## At2g25830 Probable transcriptional regulatory protein At2g25830, Arabidopsis thaliana

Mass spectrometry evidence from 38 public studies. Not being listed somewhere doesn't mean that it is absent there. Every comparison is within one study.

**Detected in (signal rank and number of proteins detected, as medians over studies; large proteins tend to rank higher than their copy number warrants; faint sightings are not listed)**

* whole plant	#1700 of 4600 (5 studies, 1000 to 2100)
* leaf	#1400 of 2800 (6 studies, 780 to 1700)
* seedling	#1800 of 4300 (15 studies, middle half 1500 to 2200)
* shoot	#1900 of 4400 (5 studies, 720 to 3500)
* leaf epidermis	#1800 of 3700 (1 study)
* seedling (Arabidopsis thaliana with Actinacidiphila bryophytorum)	#1500 of 2400 (1 study)
* leaf epidermis (Arabidopsis thaliana with Fusarium graminearum)	#1900 of 3600 (1 study)
* seedling (Arabidopsis thaliana with Actinacidiphila cocklensis)	#1600 of 2400 (1 study)
* rosette	#2200 of 3800 (3 studies, 910 to 2300)
* root	#2600 of 4800 (1 study)
* cell suspension culture	#3300 of 4800 (1 study)

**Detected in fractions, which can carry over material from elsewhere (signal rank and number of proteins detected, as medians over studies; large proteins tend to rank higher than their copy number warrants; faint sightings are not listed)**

* chloroplasts	#870 of 3700 (1 study)

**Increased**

* pNHP1 line vs wild type [leaves of 28-day-old Arabidopsis thaliana plants]: 2-fold (n=3)
* pNHP2 line vs wild type [leaves of 28-day-old Arabidopsis thaliana plants]: 1.7-fold (n=3)
* 8 h high light vs normal light [leaves of 5-week-old Arabidopsis thaliana Col-0 plants]: 2.1-fold (n=4)
* 24 h white light vs 0 h (etiolated) [whole seedlings of Arabidopsis thaliana Col-0 grown 3 days in the dark]: 2-fold (n=3)
* 48 h white light vs 0 h (etiolated) [whole seedlings of Arabidopsis thaliana Col-0 grown 3 days in the dark]: 2.6-fold (n=3)
* 72 h white light vs 0 h (etiolated) [whole seedlings of Arabidopsis thaliana Col-0 grown 3 days in the dark]: 2.8-fold (n=3)
* 96 h white light vs 0 h (etiolated) [whole seedlings of Arabidopsis thaliana Col-0 grown 3 days in the dark]: 3.5-fold (n=3)

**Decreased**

* nitrogen starvation vs control with nitrogen [Arabidopsis thaliana Col-0 plants]: 1.6-fold (n=4)
* nitrogen starvation vs control with nitrogen, in atg5 knockout [Arabidopsis thaliana plants]: 1.7-fold (n=4)
* nitrogen starvation vs control with nitrogen, in atg7 knockout [Arabidopsis thaliana plants]: 1.5-fold (n=4)
* nitrogen starvation vs control with nitrogen, in atg8 nine-gene mutant [Arabidopsis thaliana plants]: 1.6-fold (n=4)

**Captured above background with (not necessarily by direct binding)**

* MTF BirA mitochondrial pull-down vs wild-type control pull-down [streptavidin pull-downs of mitochondria from Arabidopsis thaliana root cell cultures]: 2.8-fold (n=3)
* mRACE pull-down of MTF-labelled mitochondria vs wild-type negative control, root cultures [mRACE affinity purifications from Arabidopsis thaliana root cultures]: 2.7-fold (n=3)